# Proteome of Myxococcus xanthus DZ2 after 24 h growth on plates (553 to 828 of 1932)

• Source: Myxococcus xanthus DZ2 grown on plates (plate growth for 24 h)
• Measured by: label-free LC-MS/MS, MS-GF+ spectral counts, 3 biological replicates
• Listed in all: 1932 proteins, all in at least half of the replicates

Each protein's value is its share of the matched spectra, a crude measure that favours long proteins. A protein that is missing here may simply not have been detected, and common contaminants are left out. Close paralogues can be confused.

WP_011554844.1 (hypothetical protein): 0.052%; WP_011552110.1 (Xaa-Pro aminopeptidase): 0.052%; WP_011550947.1 (hypothetical protein): 0.052%; WP_011555427.1 (epimerase): 0.052%; WP_011556189.1 (terpene synthase metal-binding domain-containing protein): 0.052%; WP_011552865.1 (polyketide synthase): 0.052%; WP_011552401.1 (aldehyde dehydrogenase): 0.052%; WP_011556714.1 (rod shape-determining protein): 0.051%; WP_026114257.1 (DNA mismatch repair protein MutT): 0.051%; WP_011554055.1 (2-alkenal reductase): 0.051%; WP_011555824.1 (glutamate dehydrogenase): 0.051%; WP_020477724.1 (hypothetical protein): 0.051%; WP_043612649.1 (hypothetical protein): 0.051%; WP_011553070.1 (acetylornithine aminotransferase): 0.051%.
WP_011554799.1 (ClpV1 family T6SS ATPase): 0.051%; WP_011555281.1 (TonB-dependent receptor): 0.051%; WP_011556280.1 (maleylacetoacetate isomerase): 0.051%; WP_011552754.1 (hybrid sensor histidine kinase/response regulator): 0.051%; WP_011556776.1 (NAD+ synthetase): 0.051%; WP_043612194.1 (glutathione peroxidase): 0.051%; WP_011555276.1 (cold-shock protein): 0.051%; WP_011551643.1 (hypothetical protein): 0.051%; WP_020478602.1 (DNA topoisomerase I): 0.051%; WP_020478456.1 (hypothetical protein): 0.051%; WP_011552343.1 (2-nitropropane dioxygenase): 0.051%; WP_011553542.1 (carbamoyl phosphate synthase small subunit): 0.051%; WP_011553109.1 (acetyltransferase): 0.051%; WP_020478600.1 (glycosyl transferase family 1): 0.051%.
WP_011555792.1 (enoyl-CoA hydratase): 0.051%; WP_011553025.1 (acyl-CoA dehydrogenase): 0.051%; WP_011553157.1 (type II/IV secretion system protein): 0.051%; WP_011555272.1 (acetyltransferase): 0.051%; WP_011556071.1 (glutathione S-transferase): 0.049%; WP_011550991.1 (dipeptidyl-peptidase): 0.049%; WP_011552604.1 (5-(carboxyamino)imidazole ribonucleotide synthase): 0.049%; WP_011555825.1 (threonine ammonia-lyase): 0.049%; WP_011555789.1 (short-chain dehydrogenase): 0.049%; WP_011552763.1 (50S ribosomal protein L28): 0.049%; WP_011555937.1 (carboxypeptidase): 0.049%; WP_011555314.1 (protein phosphatase): 0.049%; WP_020478548.1 (thioredoxin): 0.049%; WP_011555303.1 (histidine phosphatase): 0.049%.
WP_011556430.1 (phosphomannomutase): 0.049%; WP_026114222.1 (hypothetical protein): 0.049%; WP_011555648.1 (protein kinase): 0.048%; WP_011556021.1 (anthranilate synthase): 0.048%; WP_011555637.1 (penicillin-binding protein activator LpoB): 0.048%; kmo (Kynurenine 3-monooxygenase): 0.048%; WP_026113891.1 (pyridoxine 5'-phosphate synthase): 0.048%; WP_011554590.1 (non-ribosomal peptide synthetase): 0.048%; WP_011554691.1 (protein kinase): 0.048%; hutH (Histidine ammonia-lyase): 0.047%; WP_011556272.1 (cupin): 0.047%; WP_011554292.1 (hypothetical protein): 0.047%; WP_011551565.1 (biopolymer transporter TonB): 0.047%; WP_020478343.1 (6-phosphofructokinase): 0.047%.
AAV40997.1: 0.047%; WP_044277776.1 (MBL fold metallo-hydrolase): 0.047%; WP_002634367.1 (two-component system response regulator): 0.046%; WP_011555619.1: 0.046%; WP_011550793.1 (hypothetical protein): 0.046%; rplT (Large ribosomal subunit protein bL20): 0.046%; WP_011553499.1 (aspartate kinase): 0.046%; WP_011552814.1 (molecular chaperone DnaK): 0.046%; WP_011555084.1 (N-acetyl-gamma-glutamyl-phosphate reductase): 0.046%; WP_011555663.1 (BMP family ABC transporter substrate-binding protein): 0.046%; trmFO (Methylenetetrahydrofolate--tRNA-(uracil-5-)-methyltransferase TrmFO): 0.046%; WP_011551208.1 (protein kinase): 0.046%; WP_011554556.1 (hypothetical protein): 0.046%; glgB (1,4-alpha-glucan branching enzyme GlgB): 0.046%.
WP_020478032.1 (hypothetical protein): 0.046%; hutI (Imidazolonepropionase): 0.046%; WP_011550587.1 (hypothetical protein): 0.046%; WP_026114215.1 (hypothetical protein): 0.046%; WP_011554568.1 (DEAD/DEAH box helicase): 0.046%; WP_011551787.1 (oxidase): 0.046%; WP_011552605.1 (5-(carboxyamino)imidazole ribonucleotide mutase): 0.046%; WP_011554058.1 (leucine--tRNA ligase): 0.046%; WP_011552504.1 (cell division protein FtsX): 0.044%; WP_011553780.1 (hypothetical protein): 0.044%; WP_011556385.1 (arginine N-succinyltransferase): 0.044%; WP_011551622.1 (hypothetical protein): 0.044%; queC (7-cyano-7-deazaguanine synthase): 0.044%; WP_020478637.1 (hypothetical protein): 0.044%.
WP_011552257.1 (3-hydroxyacyl-CoA dehydrogenase): 0.044%; glmU (Bifunctional protein GlmU): 0.044%; WP_011552447.1 (phosphofructokinase): 0.044%; WP_011551564.1 (flagellar motor protein MotA): 0.044%; WP_044272948.1 (hypothetical protein): 0.044%; WP_011554306.1 (phosphodiesterase): 0.044%; WP_011553014.1 (hypothetical protein): 0.044%; WP_011552285.1 (hypothetical protein): 0.044%; WP_020478331.1 (D-alanine--D-alanine ligase): 0.044%; WP_011551296.1 (peptidyl-prolyl cis-trans isomerase): 0.044%; WP_011552941.1 (sphingosine-1-phosphate lyase): 0.044%; WP_011555446.1 (hypothetical protein): 0.044%; WP_011555066.1 (ATP-dependent chaperone ClpB): 0.043%; WP_011552101.1 (Lon protease 1): 0.043%.
WP_011554632.1 (histidine kinase): 0.043%; WP_011552770.1 (cyclic nucleotide-binding protein): 0.043%; WP_011555369.1 (choloylglycine hydrolase): 0.043%; WP_011556072.1 (glyoxalase): 0.043%; atpH (ATP synthase subunit delta): 0.043%; WP_011550915.1 (peptidase M16): 0.043%; WP_011554193.1 (DNA mismatch repair protein MutS): 0.043%; WP_011555485.1 (glycosylase): 0.043%; WP_011551042.1 (2-hydroxymuconic semialdehyde dehydrogenase): 0.043%; WP_011555583.1 (alcohol dehydrogenase): 0.043%; WP_011555928.1 (hypothetical protein): 0.043%; WP_026113840.1 (7-cyano-7-deazaguanine reductase): 0.043%; WP_011553068.1 (HslU--HslV peptidase proteolytic subunit): 0.043%; WP_011556585.1 (hypothetical protein): 0.043%.
WP_011556452.1 (hypothetical protein): 0.043%; WP_011550459.1 (hypothetical protein): 0.043%; WP_011552998.1 (hypothetical protein): 0.043%; WP_011552372.1 (SAM-dependent methyltransferase): 0.043%; WP_011554305.1 (FAD-binding protein): 0.042%; WP_020477744.1 (cell envelope biogenesis protein LolA): 0.041%; WP_011555723.1 (secretin): 0.041%; WP_011553115.1 (gliding motility protein): 0.041%; WP_011553442.1 (threonine synthase): 0.041%; WP_011556283.1 (hypothetical protein): 0.041%; WP_011550426.1 (hypothetical protein): 0.041%; WP_026113996.1 (peptidylprolyl isomerase): 0.041%; WP_011553153.1 (hypothetical protein): 0.041%; WP_011555045.1 (hypoxanthine phosphoribosyltransferase): 0.041%.
WP_020477620.1 (type III secretion protein): 0.041%; WP_011553923.1 (heavy metal transporter): 0.041%; WP_011556907.1 (3-hydroxyacyl-CoA dehydrogenase): 0.041%; WP_011555570.1 (acyl-CoA dehydrogenase): 0.041%; WP_011550546.1 (TIGR00266 family protein): 0.041%; WP_011552048.1 (hypothetical protein): 0.041%; nuoB (NADH-quinone oxidoreductase subunit B): 0.041%; WP_011557226.1 (hypothetical protein): 0.041%; WP_011554527.1 (peptide synthetase): 0.041%; WP_011552913.1 (amidase): 0.041%; WP_011555001.1 (hypothetical protein): 0.041%; WP_011556014.1 (tryptophan synthase subunit beta): 0.041%; WP_026113815.1 (GGDEF domain-containing protein): 0.041%; WP_011553837.1 (glutamine amidotransferase): 0.041%.
WP_026114197.1 (glycerol acyltransferase): 0.041%; WP_011551534.1 (hypothetical protein): 0.04%; WP_011551505.1 (DNA recombination/repair protein RecA): 0.04%; WP_011555709.1 (isopenicillin-N epimerase): 0.04%; psuG (Pseudouridine-5'-phosphate glycosidase): 0.04%; WP_020477608.1 (serine hydrolase): 0.04%; WP_011551243.1 (S-adenosyl-L-methionine--L-methionine S-methyltransferase): 0.04%; WP_011555146.1 (hypothetical protein): 0.039%; WP_026114319.1 (hypothetical protein): 0.039%; tps (Development-specific protein S): 0.039%; WP_011552389.1 (NADPH:quinone oxidoreductase): 0.039%; WP_011551359.1 (ribosome silencing factor RsfS): 0.039%; gpmI (2,3-bisphosphoglycerate-independent phosphoglycerate mutase): 0.039%; WP_011553438.1 (transcription elongation factor GreA): 0.039%.
WP_011556708.1 (decarboxylase): 0.039%; WP_020478303.1 (O-methyltransferase): 0.039%; atpC (ATP synthase epsilon chain): 0.039%; WP_011553741.1 (histidine--tRNA ligase): 0.039%; WP_020478225.1 (hypothetical protein): 0.039%; WP_011552090.1 (hypothetical protein): 0.039%; WP_020478632.1 (peptidase M16): 0.039%; WP_011556672.1 (hypothetical protein): 0.039%; WP_011555970.1 (iron transporter): 0.039%; WP_011557289.1 (ornithine--oxo-acid transaminase): 0.039%; WP_011552976.1 (phosphoribosylamine--glycine ligase): 0.039%; WP_020478114.1: 0.038%; WP_011556536.1: 0.038%; WP_011555351.1 (epimerase): 0.038%.
WP_011553811.1 (enoyl-CoA hydratase): 0.038%; WP_011553323.1 (alpha/beta hydrolase): 0.038%; WP_044277770.1 (cytochrome b6): 0.038%; purM (Phosphoribosylformylglycinamidine cyclo-ligase): 0.038%; WP_011550789.1 (hypothetical protein): 0.038%; WP_011554385.1 (hypothetical protein): 0.038%; WP_011556001.1 (hypothetical protein): 0.038%; WP_011555671.1 (deoxyribose-phosphate aldolase): 0.038%; WP_020478310.1 (3-phosphoshikimate 1-carboxyvinyltransferase): 0.038%; rpsO (Small ribosomal subunit protein uS15): 0.038%; WP_011551412.1 (pyridoxine/pyridoxamine 5'-phosphate oxidase): 0.038%; WP_011550775.1 (peptidase M1): 0.038%; WP_043612804.1 (FHA domain-containing protein): 0.038%; WP_011553364.1 (hypothetical protein): 0.038%.
WP_011553840.1 (acyl-CoA thioesterase II): 0.038%; MXAN_1478 (Nucleotide-binding protein MXAN_1478): 0.038%; kynU (Kynureninase): 0.038%; WP_011552892.1 (ABC transporter substrate-binding protein): 0.038%; WP_011554174.1 (cysteine synthase): 0.038%; WP_011551039.1 (2-amino-3-carboxymuconate-6-semialdehyde decarboxylase): 0.038%; WP_011552803.1 (amphi-Trp domain-containing protein): 0.038%; WP_026114322.1 (hypothetical protein): 0.038%; WP_011553159.1 (DNA polymerase I): 0.036%; WP_011555718.1 (acetyl-CoA carboxylase biotin carboxylase subunit): 0.036%; WP_026114187.1 (twitching motility protein PilT): 0.036%; WP_020478655.1 (polyketide synthase): 0.036%; bacN (Bactofilin BacN): 0.036%; WP_026113821.1 (hypothetical protein): 0.036%.
WP_011553988.1 (acyl-CoA dehydrogenase): 0.036%; WP_011556787.1 (flagellar motor protein MotA): 0.036%; WP_011550749.1 (dihydroxyacetone kinase): 0.036%; WP_011552595.1 (homoserine kinase): 0.036%; WP_020478064.1 (ABC transporter): 0.036%; WP_026114251.1 (TIGR04551 family protein): 0.036%; WP_011552556.1 (DNA topoisomerase): 0.036%; WP_020478258.1 (Fe-S cluster assembly protein SufB): 0.036%; WP_011551800.1 (hypothetical protein): 0.036%; WP_011556564.1 (stilbene synthase): 0.036%; WP_026114175.1 (membrane protein): 0.036%; WP_011552361.1 (acetyl-CoA hydrolase): 0.036%; kdsB (3-deoxy-manno-octulosonate cytidylyltransferase): 0.036%; WP_011554575.1 (sigma-54-dependent Fis family transcriptional regulator): 0.036%.
WP_011550556.1 (butyryl-CoA dehydrogenase): 0.036%; WP_011554226.1 (histidinol-phosphatase): 0.036%; WP_011551311.1 (bifunctional alpha,alpha-trehalose-phosphate synthase (UDP-forming)/trehalose-phosphatase): 0.036%; WP_011554757.1 (beta-ketoacyl-ACP reductase): 0.035%; WP_020478986.1 (hybrid sensor histidine kinase/response regulator): 0.035%; WP_011555978.1 (hybrid sensor histidine kinase/response regulator): 0.035%; WP_011553030.1 (hypothetical protein): 0.035%; WP_011552502.1 (hypothetical protein): 0.035%; WP_011555797.1 (hypothetical protein): 0.035%; WP_020478803.1 (alcohol dehydrogenase): 0.035%; WP_020478525.1 (galactose oxidase): 0.034%; WP_011550288.1 (hypothetical protein): 0.034%; WP_011550986.1 (short-chain dehydrogenase): 0.034%; WP_011556469.1 (protease): 0.034%.
WP_011554997.1 (type 2 isopentenyl-diphosphate Delta-isomerase): 0.034%; WP_011555930.1 (ribonuclease D): 0.034%; WP_011555662.1 (thymidine phosphorylase): 0.034%; pyrD (Dihydroorotate dehydrogenase (quinone)): 0.034%; WP_011553774.1 (hypothetical protein): 0.034%; WP_011553130.1 (hypothetical protein): 0.034%; WP_011550680.1 (glutathione S-transferase): 0.034%; WP_011552730.1 (hypothetical protein): 0.034%; WP_026114211.1 (hypothetical protein): 0.034%; WP_011554411.1 (hypothetical protein): 0.034%; WP_011557248.1 (glycerol-3-phosphate dehydrogenase): 0.034%; WP_011554152.1 (hypothetical protein): 0.034%; WP_011553219.1 (NADP-dependent oxidoreductase): 0.034%; WP_011550374.1 (transcriptional regulator): 0.034%.
WP_011553702.1 (trehalose synthase): 0.034%; WP_011552148.1 (hydrolase): 0.034%; WP_011551537.1 (peptidase M3): 0.034%; rpmE (Large ribosomal subunit protein bL31): 0.034%; WP_011551182.1 (RNA polymerase sigma-54 factor): 0.033%; WP_011552975.1 (gliding motility protein): 0.033%; WP_011556908.1 (acetyl-CoA acetyltransferase): 0.033%; WP_011555114.1 (Tol-Pal system protein YbgF): 0.033%; WP_011553547.1 (hypothetical protein): 0.033%; WP_011556545.1 (hypothetical protein): 0.033%; WP_011552242.1 (hypothetical protein): 0.033%; WP_011555296.1 (hypothetical protein): 0.033%; WP_011551041.1 (2-aminomuconate deaminase): 0.033%; WP_011555445.1 (transcriptional initiation protein Tat): 0.033%.
WP_011553598.1 (DNA repair ATPase): 0.033%; WP_011553737.1 (sugar kinase): 0.033%; WP_043612636.1 (ribose-phosphate pyrophosphokinase): 0.033%; WP_011557031.1 (hypothetical protein): 0.033%; WP_011550831.1 (hypothetical protein): 0.033%; glgA (Glycogen synthase): 0.033%; WP_011555679.1 (hypothetical protein): 0.033%; WP_011550985.1 (glutathione S-transferase): 0.033%; WP_020477940.1 (methylmalonate-semialdehyde dehydrogenase (acylating)): 0.033%; WP_011552358.1 (NADPH:quinone oxidoreductase): 0.033%; WP_011552126.1 (aminoglycoside phosphotransferase): 0.033%; rnz (Ribonuclease Z): 0.033%; WP_011557008.1 (hypothetical protein): 0.033%; WP_026113899.1 (glycosyl transferase family 1): 0.033%.
WP_020478954.1 (hypothetical protein): 0.033%; WP_020478376.1 (DNA ligase (NAD(+)) LigA): 0.031%; WP_026114114.1 (ferredoxin): 0.031%; WP_026114029.1 (diphosphomevalonate decarboxylase): 0.031%; WP_011553208.1 (hypothetical protein): 0.031%; WP_011556128.1 (hypothetical protein): 0.031%; WP_043611810.1 (ribulose-phosphate 3-epimerase): 0.031%; WP_044272903.1 (histidine kinase): 0.031%; WP_011553760.1 (hypothetical protein): 0.031%; WP_011553822.1 (X-Pro dipeptidyl-peptidase): 0.031%.